**Thg1l Probable tRNA(His) guanylyltransferase, Mus musculus**

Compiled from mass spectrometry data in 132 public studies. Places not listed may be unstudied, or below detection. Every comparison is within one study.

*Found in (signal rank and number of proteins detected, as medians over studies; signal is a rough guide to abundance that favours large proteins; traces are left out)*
- mini-oocytes	#1500 of 6000 (1 study)
- full-grown oocytes	#1400 of 4200 (1 study)
- late 2-cell embryo	#1700 of 5200 (2 studies, 1600 to 1800)
- neuroblastoma tumor	#2200 of 8200 (2 studies, 1300 to 3000)
- morula	#1700 of 4300 (2 studies, 1500 to 1900)
- lymph node T cells	#2300 of 7000 (1 study)
- late 1-cell embryo	#2000 of 5200 (2 studies)
- embryo	#2100 of 5400 (2 studies, 940 to 3200)
- MII oocytes	#2100 of 5200 (2 studies, 2000 to 2100)
- oocytes	#1800 of 3700 (3 studies, 820 to 3500)
- ML-1 cells	#2400 of 7000 (1 study)
- reticulocytes	#1400 of 2000 (1 study)
- IMG microglial cells	#2900 of 7700 (2 studies, 2800 to 3000)
- gastruloids	#2600 of 5000 (1 study)
- B cells	#3200 of 7200 (2 studies, 1700 to 4600)
- C2C12 cells	#3400 of 7200 (1 study)
- Th2 cells	#3400 of 7200 (2 studies, 3300 to 3400)
- T-cell blasts	#2600 of 4100 (1 study)
- anterior presomitic mesoderm	#3500 of 7500 (1 study)
- pluripotent stem cells	#3400 of 7000 (1 study)
- somites	#3600 of 7500 (1 study)
- posterior presomitic mesoderm	#3600 of 7400 (1 study)
- embryonic stem cells	#3300 of 6200 (12 studies, middle half 2900 to 3700)
- head	#3300 of 5800 (1 study)
- RAW264.7 cells	#3100 of 5300 (3 studies, 2900 to 3500)
- immortalized bone marrow-derived macrophages	#3200 of 5400 (2 studies, 2400 to 3900)
- kidney glomerulus	#4100 of 8800 (1 study)
- spinal cord macrophages	#4000 of 8400 (1 study)
- jejunum	#3900 of 7600 (2 studies, 2600 to 5100)
- CD4+ T cells	#3700 of 7100 (5 studies, 3100 to 4200)
- ovary	#4000 of 7900 (1 study)
- bone marrow-derived macrophages	#3600 of 6300 (2 studies, 2800 to 4300)
- activated B cells	#4000 of 7800 (2 studies, 3800 to 4200)
- Ba/F3 cells	#3200 of 4900 (1 study)
- blood progenitor cells	#4100 of 8300 (1 study)
- activated splenocytes	#3200 of 5000 (1 study)
- CD8+ T cells	#3900 of 7100 (7 studies, 3100 to 4500)
- NIH-3T3 cells	#3800 of 6800 (1 study)
- embryonic fibroblasts	#3800 of 6900 (10 studies, middle half 3300 to 4400)
- striatum	#3900 of 7000 (2 studies, 3200 to 4500)
- heart	#3100 of 4600 (1 study)
- MEF cells	#3300 of 5100 (1 study)
- testis	#4400 of 8900 (2 studies, 3800 to 5100)
- retinal progenitor cells	#3200 of 4700 (1 study)
- lung	#4400 of 8400 (3 studies, 4300 to 5000)
- muscle stem cells	#3900 of 6900 (1 study)
- T cells	#3900 of 6800 (2 studies, 3500 to 4400)
- tenocytes	#3800 of 6200 (1 study)
- skin fibroblasts	#3500 of 5400 (1 study)
- cancer-associated fibroblasts	#3600 of 5500 (1 study)
- paw skin	#4100 of 6900 (2 studies, 3900 to 4300)
- thymus	#4400 of 7900 (2 studies, 4200 to 4600)
- NSC-34 cells	#3900 of 6300 (1 study)
- adipose tissue	#4000 of 6500 (1 study)
- liver	#4700 of 8900 (3 studies, 2900 to 7200)
- γδT17 cells	#3900 of 6100 (1 study)
- BV-2 cells	#4600 of 8100 (1 study)
- embryo head	#4400 of 7400 (1 study)
- Neuro-2a cells	#4400 of 7200 (2 studies, 4100 to 4600)
- small cell lung cancer cells	#3900 of 5700 (1 study)
- N9 microglia	#4100 of 6300 (1 study)
- microglia	#4500 of 7400 (3 studies, 3500 to 4900)
- gonadal adipose tissue	#4200 of 6400 (1 study)
- podocytes	#4600 of 7400 (1 study)
- gonadal white adipocytes	#4700 of 7600 (1 study)
- cytotoxic T cells	#4400 of 6700 (4 studies, 3900 to 4600)
- cerebral cortex	#4700 of 7700 (2 studies, 3800 to 5700)
- dorsal root ganglion	#5100 of 8800 (2 studies, 4800 to 5300)
- spleen	#5000 of 8300 (5 studies, 3600 to 6000)
- colon epithelial cells	#4800 of 7700 (1 study)
- subcutaneous adipose tissue	#5200 of 8700 (1 study)
- visceral adipose tissue	#5200 of 8700 (1 study)
- thoracic aorta	#5000 of 7900 (1 study)
- brown adipose tissue	#5000 of 7900 (1 study)
- fibroblasts	#5000 of 7900 (1 study)
- small intestine	#4800 of 6900 (1 study)
- pancreas	#5100 of 7900 (1 study)
- colon	#5700 of 9400 (2 studies, 5300 to 6000)
- hippocampus	#5500 of 8400 (1 study)
- brain	#5400 of 8100 (6 studies, 4200 to 6400)
- kidney	#6600 of 11000 (1 study)

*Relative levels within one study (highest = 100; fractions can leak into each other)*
- fractions of neural stem cells: cytosol 100, whole 49, nucleus 34
- fractions of 4T1 cells: blebbisomes 100, large extracellular vesicles 64, 2800 g pellet 64, motile vesicles 64, down to small extracellular vesicles 44

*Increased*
- Eif4a1 knockout vs wild type [splenic B cells from Cd23-cre mice activated for 24 h on CD40L-expressing feeder cells with IL-4]: 1.5× (n=3)
- LPS + IL-4 stimulation vs naive [primary B cells from mouse lymph nodes, activated in culture]: 2.1× (n=3)
- activated vs naive [primary B cells from mouse lymph nodes]: 3.2× (n=3)
- LPS and IL-4 (24 h) vs naive [CD19+ B cells sorted from lymph nodes of adult C57BL/6 mice]: 2× (n=3)
- anti-CD40 (40 h) vs naive [B cells purified from lymph nodes of adult C57BL/6 mice]: 1.7× (n=3)
- anti-CD40 + IL-4 (40 h) vs naive [B cells purified from lymph nodes of adult C57BL/6 mice]: 2.3× (n=3)
- anti-IgM (40 h) vs naive [B cells purified from lymph nodes of adult C57BL/6 mice]: 2.1× (n=3)
- anti-IgM + anti-CD40 (40 h) vs naive [B cells purified from lymph nodes of adult C57BL/6 mice]: 2.3× (n=3); this study has 2 more such comparisons
- CD3/CD28 stimulation for 48 h vs not stimulated, Foxk1 knockout [CD8+ T cells from wild-type mice]: 1.8× (n=4)
- 48 h of epiblast-like cell induction vs untreated [mouse embryonic stem cells (E14TG2a) differentiated towards epiblast-like cells]: 1.5× (n=4)
- 32 °C vs 37 °C, both in 350 mOsm/l medium [quiescent primary lung fibroblasts from mice, grown to confluence in culture]: 1.5× (n=2)
- zygotene vs leptotene spermatocytes [sorted male germ cells from mouse testis]: 1.9× (n=3)

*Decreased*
- Ant2 knockout vs wild type [CD8 T cells from spleen of mice]: quantified only in Wild type (n=5)
- CYLD-deficient vs wild-type, day 4 of reprogramming [mouse embryonic fibroblasts and early iPSC colonies during reprogramming with Yamanaka factors]: 1.7× (n=3)
- medium from Atg7 knockout adipocytes vs medium from wild type adipocytes, both on high-fat diet [medium conditioned for 24 h by gonadal white adipose tissue adipocytes from high-fat-diet-fed mice]: 1.7× (n=4)
- Pam3CSK4 priming then transfected Kdo2-lipid A vs untreated [immortalized bone-marrow-derived macrophages from mice]: 2.1× (n=3)
- Pam3CSK4 priming then transfected lipid IVa vs untreated [immortalized bone-marrow-derived macrophages from mice]: 2× (n=3)
- 4 weeks vs 1 week of age [kidney of C57BL/6J mice]: 2× (n=10)
- Neisseria OMVs (50 µg/mL, 24 h) vs PBS [mouse macrophages in culture]: 9.1× (n=3)

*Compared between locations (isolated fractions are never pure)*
- nucleus vs cytosol [mouse neural stem cells]: 2.4× lower (n=4)
- TIS vs parental cell lysate [Mus musculus T-cell blasts]: 7.5× higher (n=3)
- exosomes vs parental cell lysate [Mus musculus T-cell blasts]: 3× higher (n=3)